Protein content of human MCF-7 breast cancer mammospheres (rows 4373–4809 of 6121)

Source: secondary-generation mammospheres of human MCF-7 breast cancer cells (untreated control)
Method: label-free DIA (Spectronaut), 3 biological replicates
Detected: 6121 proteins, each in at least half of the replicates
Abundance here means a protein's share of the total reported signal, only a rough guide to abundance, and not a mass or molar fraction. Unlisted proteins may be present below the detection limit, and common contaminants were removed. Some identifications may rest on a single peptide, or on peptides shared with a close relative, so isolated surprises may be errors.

4373. IMPACT — 12 ppm
4374. NUSAP1 — 12 ppm
4375. DHFR — 12 ppm
4376. TMEM186 — 12 ppm
4377. MYL6B — 12 ppm
4378. SIN3B — 12 ppm
4379. MCRS1 — 12 ppm
4380. ST6GALNAC2 — 12 ppm
4381. ENTPD5 — 12 ppm
4382. EPS8L1 — 12 ppm
4383. GARIN5A — 12 ppm
4384. HSH2D — 12 ppm
4385. TEX2 — 12 ppm
4386. SH3BP1 — 12 ppm
4387. KAT5 — 12 ppm
4388. COQ8A — 12 ppm
4389. EEF1AKMT1 — 12 ppm
4390. PERP — 12 ppm
4391. SEZ6L2 — 12 ppm
4392. OSBPL1A — 12 ppm
4393. SDC4 — 12 ppm
4394. ISOC2 — 12 ppm
4395. DTNBP1 — 12 ppm
4396. RWDD1 — 12 ppm
4397. PDRG1 — 12 ppm
4398. CAMSAP2 — 12 ppm
4399. ADGRG6 — 12 ppm
4400. TAF4 — 12 ppm
4401. PLOD2 — 12 ppm
4402. MTMR14 — 12 ppm
4403. HSPA13 — 12 ppm
4404. TBC1D7 — 12 ppm
4405. PUS10 — 12 ppm
4406. MRGPRG-AS1 — 12 ppm
4407. AVEN — 12 ppm
4408. FOXP1 — 12 ppm
4409. NKAP — 12 ppm
4410. HTRA2 — 12 ppm
4411. PPP1R12C — 12 ppm
4412. XRCC3 — 12 ppm
4413. VCPKMT — 12 ppm
4414. NMT2 — 12 ppm
4415. SPTB — 12 ppm
4416. MAPK7 — 12 ppm
4417. RRP8 — 12 ppm
4418. ABL1 — 12 ppm
4419. DNTTIP1 — 12 ppm
4420. GRHL1 — 12 ppm
4421. EEF1AKMT4 — 12 ppm
4422. KCTD21 — 12 ppm
4423. NABP2 — 12 ppm
4424. SLC46A1 — 12 ppm
4425. MAP1LC3B2/MAP1LC3B — 12 ppm
4426. AMOTL1 — 12 ppm
4427. RAP1GAP2 — 12 ppm
4428. SPTY2D1 — 12 ppm
4429. STARD5 — 12 ppm
4430. MCRIP2 — 12 ppm
4431. CHAF1B — 12 ppm
4432. CCDC186 — 12 ppm
4433. C3 — 12 ppm
4434. PNPLA6 — 12 ppm
4435. ZDHHC21 — 11 ppm
4436. BAG4 — 11 ppm
4437. LDB1 — 11 ppm
4438. CENPS — 11 ppm
4439. AVL9 — 11 ppm
4440. SMARCD1 — 11 ppm
4441. NDOR1 — 11 ppm
4442. USP48 — 11 ppm
4443. VAMP2 — 11 ppm
4444. NLE1 — 11 ppm
4445. RIOK1 — 11 ppm
4446. NAA80 — 11 ppm
4447. FAM210A — 11 ppm
4448. OFD1 — 11 ppm
4449. TMEM51 — 11 ppm
4450. CHEK1 — 11 ppm
4451. ETNK1 — 11 ppm
4452. MAST4 — 11 ppm
4453. NFYC — 11 ppm
4454. BANP — 11 ppm
4455. SLC10A4 — 11 ppm
4456. CARMIL2 — 11 ppm
4457. METTL15 — 11 ppm
4458. E2F4 — 11 ppm
4459. HYCC2 — 11 ppm
4460. STX12 — 11 ppm
4461. RBM22 — 11 ppm
4462. TUFT1 — 11 ppm
4463. BRD9 — 11 ppm
4464. FOXP4 — 11 ppm
4465. DHX57 — 11 ppm
4466. GPAM — 11 ppm
4467. HSPA6 — 11 ppm
4468. WDR46 — 11 ppm
4469. SLIT2 — 11 ppm
4470. GFAP — 11 ppm
4471. PLBD1 — 11 ppm
4472. AIDA — 11 ppm
4473. ARHGAP8 — 11 ppm
4474. HABP4 — 11 ppm
4475. UTP15 — 11 ppm
4476. SH2B2 — 11 ppm
4477. MED16 — 11 ppm
4478. WWP2 — 11 ppm
4479. PIK3C2B — 11 ppm
4480. MEGF9 — 11 ppm
4481. TXNL4B — 11 ppm
4482. ATP8B1 — 11 ppm
4483. CASC3 — 11 ppm
4484. TRAPPC8 — 11 ppm
4485. KMT2D — 11 ppm
4486. TBX2 — 11 ppm
4487. BCL2L13 — 11 ppm
4488. ACADS — 11 ppm
4489. MANBAL — 11 ppm
4490. LENG8 — 11 ppm
4491. MED6 — 11 ppm
4492. CMIP — 11 ppm
4493. INPP5A — 11 ppm
4494. MINK1 — 11 ppm
4495. ERI3 — 11 ppm
4496. MRPL28 — 11 ppm
4497. INCENP — 11 ppm
4498. DIP2C — 11 ppm
4499. PIEZO2 — 11 ppm
4500. HLA-E — 11 ppm
4501. LPGAT1 — 11 ppm
4502. KNOP1 — 11 ppm
4503. TMEM248 — 11 ppm
4504. DNAJC10 — 11 ppm
4505. ANKIB1 — 11 ppm
4506. ATP2C2 — 11 ppm
4507. IPO13 — 11 ppm
4508. ALG9 — 11 ppm
4509. MPHOSPH10 — 11 ppm
4510. HPS3 — 11 ppm
4511. NADSYN1 — 11 ppm
4512. MT-CO1 — 11 ppm
4513. CDC42EP4 — 11 ppm
4514. NHEJ1 — 11 ppm
4515. MNX1 — 11 ppm
4516. ARSB — 11 ppm
4517. PET100 — 11 ppm
4518. PARS2 — 11 ppm
4519. DHX40 — 11 ppm
4520. WWOX — 11 ppm
4521. MRPL4 — 11 ppm
4522. DALRD3 — 11 ppm
4523. MFSD3 — 11 ppm
4524. H6PD — 11 ppm
4525. MAP7D1 — 11 ppm
4526. RRP36 — 11 ppm
4527. ZNF609 — 11 ppm
4528. KPNA6 — 11 ppm
4529. POLR2I — 11 ppm
4530. WASF3 — 11 ppm
4531. RUNX2 — 11 ppm
4532. AJUBA — 11 ppm
4533. PATJ — 11 ppm
4534. PLEKHA2 — 11 ppm
4535. GIGYF1 — 11 ppm
4536. RBBP8NL — 11 ppm
4537. EGLN1 — 11 ppm
4538. CHD1 — 11 ppm
4539. STYX — 11 ppm
4540. DCAF13 — 11 ppm
4541. CHPT1 — 11 ppm
4542. RBIS — 11 ppm
4543. MIDEAS — 11 ppm
4544. WSB2 — 11 ppm
4545. MAP3K20 — 11 ppm
4546. UCHL3 — 11 ppm
4547. LAIR1 — 11 ppm
4548. TTK — 11 ppm
4549. HOOK3 — 11 ppm
4550. THBS1 — 10 ppm
4551. FLVCR1 — 10 ppm
4552. DYNC2I1 — 10 ppm
4553. IQSEC1 — 10 ppm
4554. CCNB2 — 10 ppm
4555. PEDS1 — 10 ppm
4556. DTD2 — 10 ppm
4557. SIPA1L1 — 10 ppm
4558. CEP63 — 10 ppm
4559. INTS12 — 10 ppm
4560. TOP3B — 10 ppm
4561. SAP130 — 10 ppm
4562. DNAH2 — 10 ppm
4563. DGUOK — 10 ppm
4564. DDX28 — 10 ppm
4565. CDT1 — 10 ppm
4566. OGDHL — 10 ppm
4567. HOMER2 — 10 ppm
4568. CCDC91 — 10 ppm
4569. INSR — 10 ppm
4570. FANCG — 10 ppm
4571. ANKS1A — 10 ppm
4572. SCAMP1 — 10 ppm
4573. TRAF7 — 10 ppm
4574. MRM1 — 10 ppm
4575. CENPF — 10 ppm
4576. MARCHF6 — 10 ppm
4577. CKAP2 — 10 ppm
4578. LRCH3 — 10 ppm
4579. PTPN18 — 10 ppm
4580. ITPKA — 10 ppm
4581. LYRM4 — 10 ppm
4582. BBX — 10 ppm
4583. PNISR — 10 ppm
4584. PYROXD1 — 10 ppm
4585. CREBBP — 10 ppm
4586. ANKRD11 — 10 ppm
4587. SSBP2 — 10 ppm
4588. CDCA5 — 10 ppm
4589. SUMO3 — 10 ppm
4590. DHRSX — 10 ppm
4591. IFT70A — 10 ppm
4592. MTMR1 — 10 ppm
4593. SETX — 10 ppm
4594. MICAL1 — 10 ppm
4595. KIAA0930 — 10 ppm
4596. CHAF1A — 10 ppm
4597. TAF1/TAF1L — 10 ppm
4598. NIP7 — 10 ppm
4599. TMEM126B — 10 ppm
4600. CTU1 — 10 ppm
4601. OSTM1 — 10 ppm
4602. SNX30 — 10 ppm
4603. PPP1R13B — 10 ppm
4604. PHLDB3 — 10 ppm
4605. SLC15A4 — 10 ppm
4606. RETSAT — 10 ppm
4607. GPATCH1 — 10 ppm
4608. UNK — 10 ppm
4609. SELENOM — 10 ppm
4610. DOCK1 — 10 ppm
4611. DDX52 — 10 ppm
4612. ST8SIA4 — 10 ppm
4613. IDH3G — 10 ppm
4614. BOK — 10 ppm
4615. SCAP — 10 ppm
4616. ERAL1 — 10 ppm
4617. UTP18 — 10 ppm
4618. ZNF326 — 10 ppm
4619. MAF1 — 10 ppm
4620. COX6A1 — 10 ppm
4621. BLOC1S5 — 10 ppm
4622. ACIN1 — 10 ppm
4623. ARID1B — 10 ppm
4624. GORAB — 9.9 ppm
4625. ATF7 — 9.9 ppm
4626. TOMM40L — 9.9 ppm
4627. IFT74 — 9.9 ppm
4628. UTP23 — 9.9 ppm
4629. PRR11 — 9.9 ppm
4630. BEND3 — 9.9 ppm
4631. AKR7A2 — 9.9 ppm
4632. SLC39A8 — 9.9 ppm
4633. KIF15 — 9.9 ppm
4634. RAB11FIP5 — 9.9 ppm
4635. TOPBP1 — 9.8 ppm
4636. ZNF532 — 9.8 ppm
4637. POLE2 — 9.8 ppm
4638. PDK1 — 9.8 ppm
4639. LIN9 — 9.8 ppm
4640. GLRX — 9.8 ppm
4641. CLNS1A — 9.8 ppm
4642. CNOT6L — 9.8 ppm
4643. TRIM36 — 9.8 ppm
4644. DMXL1 — 9.8 ppm
4645. ZDHHC12 — 9.8 ppm
4646. CCDC9 — 9.8 ppm
4647. KRAS — 9.8 ppm
4648. TTYH3 — 9.8 ppm
4649. PM20D2 — 9.7 ppm
4650. CRLF1 — 9.7 ppm
4651. DYNC2LI1 — 9.7 ppm
4652. PROM2 — 9.7 ppm
4653. DDHD2 — 9.7 ppm
4654. TMEM59 — 9.7 ppm
4655. TBC1D10A — 9.7 ppm
4656. SORL1 — 9.7 ppm
4657. TCEA3 — 9.7 ppm
4658. SEMA3C — 9.7 ppm
4659. SWI5 — 9.7 ppm
4660. FBXO38 — 9.7 ppm
4661. CIC — 9.7 ppm
4662. CASTOR2 — 9.6 ppm
4663. PIP4K2B — 9.6 ppm
4664. ZFP62 — 9.6 ppm
4665. KLHDC3 — 9.6 ppm
4666. SEPSECS — 9.6 ppm
4667. MIER1 — 9.6 ppm
4668. FLVCR2 — 9.6 ppm
4669. STN1 — 9.6 ppm
4670. GNA12 — 9.6 ppm
4671. TXNDC15 — 9.6 ppm
4672. SAP30 — 9.6 ppm
4673. TIPIN — 9.6 ppm
4674. TBC1D22A — 9.6 ppm
4675. TRAPPC2/TRAPPC2B — 9.6 ppm
4676. NOA1 — 9.6 ppm
4677. KIF13A — 9.6 ppm
4678. DDX31 — 9.6 ppm
4679. TEDC2 — 9.6 ppm
4680. UFSP1 — 9.5 ppm
4681. VAMP4 — 9.5 ppm
4682. LRATD1 — 9.5 ppm
4683. SYNJ1 — 9.5 ppm
4684. ELF3 — 9.5 ppm
4685. RENBP — 9.5 ppm
4686. DNAH3 — 9.5 ppm
4687. HEATR5A — 9.5 ppm
4688. LPCAT2 — 9.5 ppm
4689. TFG — 9.5 ppm
4690. SBNO2 — 9.5 ppm
4691. UTP25 — 9.5 ppm
4692. FRYL — 9.5 ppm
4693. TPD52L1 — 9.5 ppm
4694. CD320 — 9.5 ppm
4695. EML1 — 9.5 ppm
4696. ICAM1 — 9.5 ppm
4697. SPRYD3 — 9.5 ppm
4698. CRTC1 — 9.4 ppm
4699. PRKCA — 9.4 ppm
4700. KMT2A — 9.4 ppm
4701. EEIG1 — 9.4 ppm
4702. NR1H2 — 9.4 ppm
4703. KBTBD4 — 9.4 ppm
4704. MGAT4A — 9.4 ppm
4705. SPATA31E1 — 9.4 ppm
4706. NCOR1 — 9.4 ppm
4707. NME7 — 9.3 ppm
4708. SMAP2 — 9.3 ppm
4709. RAB8B — 9.3 ppm
4710. EPB41 — 9.3 ppm
4711. POLD4 — 9.3 ppm
4712. ALG10/ALG10B — 9.3 ppm
4713. GPN2 — 9.3 ppm
4714. IRF2 — 9.3 ppm
4715. PGM1 — 9.3 ppm
4716. CEMIP2 — 9.3 ppm
4717. TCF19 — 9.3 ppm
4718. GPATCH11 — 9.3 ppm
4719. PAPOLA — 9.3 ppm
4720. ZNF618 — 9.3 ppm
4721. PSMD4 — 9.3 ppm
4722. ZNF384 — 9.3 ppm
4723. SS18L2 — 9.3 ppm
4724. ZDHHC20 — 9.2 ppm
4725. GMPR — 9.2 ppm
4726. TBPL1 — 9.2 ppm
4727. SLC50A1 — 9.2 ppm
4728. ASB6 — 9.2 ppm
4729. POLR3H — 9.2 ppm
4730. DYNC2I2 — 9.2 ppm
4731. AFTPH — 9.1 ppm
4732. CCNYL1 — 9.1 ppm
4733. NUDT6 — 9.1 ppm
4734. MACO1 — 9.1 ppm
4735. DYM — 9.1 ppm
4736. PRKACA — 9.1 ppm
4737. GATAD1 — 9.1 ppm
4738. SHCBP1 — 9.1 ppm
4739. MCUR1 — 9.1 ppm
4740. ENTPD1 — 9.1 ppm
4741. SEC62 — 9.1 ppm
4742. PRRC2B — 9.1 ppm
4743. SPATA33 — 9 ppm
4744. STK38L — 9 ppm
4745. TMEM164 — 9 ppm
4746. CDC20 — 9 ppm
4747. ABRAXAS1 — 9 ppm
4748. DNTTIP2 — 9 ppm
4749. PEX12 — 9 ppm
4750. MAN2C1 — 9 ppm
4751. SPHK1 — 9 ppm
4752. TJAP1 — 9 ppm
4753. KIAA1671 — 9 ppm
4754. SPIRE1 — 8.9 ppm
4755. ZNF451 — 8.9 ppm
4756. MED13 — 8.9 ppm
4757. TRIO — 8.9 ppm
4758. NFATC3 — 8.9 ppm
4759. ZDHHC3 — 8.9 ppm
4760. TMCC1 — 8.9 ppm
4761. JPT1 — 8.9 ppm
4762. HS2ST1 — 8.9 ppm
4763. FAM76B — 8.8 ppm
4764. GFM2 — 8.8 ppm
4765. RIOK3 — 8.8 ppm
4766. RBM6 — 8.8 ppm
4767. PEX11A — 8.8 ppm
4768. WRN — 8.8 ppm
4769. EXOG — 8.8 ppm
4770. NQO2 — 8.8 ppm
4771. SLC39A14 — 8.8 ppm
4772. PCNT — 8.8 ppm
4773. BMPR2 — 8.8 ppm
4774. TESMIN — 8.8 ppm
4775. DGKE — 8.8 ppm
4776. CLN6 — 8.8 ppm
4777. SMG6 — 8.8 ppm
4778. ZMYM3 — 8.8 ppm
4779. TMEM222 — 8.8 ppm
4780. GPATCH2 — 8.8 ppm
4781. PITPNM1 — 8.8 ppm
4782. AGO1 — 8.8 ppm
4783. PLEK2 — 8.7 ppm
4784. FARS2 — 8.7 ppm
4785. CLEC16A — 8.7 ppm
4786. NOMO2 — 8.7 ppm
4787. TTC5 — 8.7 ppm
4788. DGCR8 — 8.7 ppm
4789. COX19 — 8.7 ppm
4790. AFMID — 8.7 ppm
4791. CENPH — 8.7 ppm
4792. SMC1A — 8.7 ppm
4793. ANKRD35 — 8.6 ppm
4794. SNX21 — 8.6 ppm
4795. WDR24 — 8.6 ppm
4796. ASPHD1 — 8.6 ppm
4797. ZBTB2 — 8.6 ppm
4798. ABCC3 — 8.6 ppm
4799. B4GALT4 — 8.6 ppm
4800. PCSK1N — 8.6 ppm
4801. PRR15 — 8.6 ppm
4802. ISG20L2 — 8.6 ppm
4803. FCHSD1 — 8.6 ppm
4804. IRS1 — 8.6 ppm
4805. FUNDC1 — 8.6 ppm
4806. RBMX2 — 8.6 ppm
4807. LPCAT4 — 8.6 ppm
4808. JOSD2 — 8.6 ppm
4809. STXBP4 — 8.6 ppm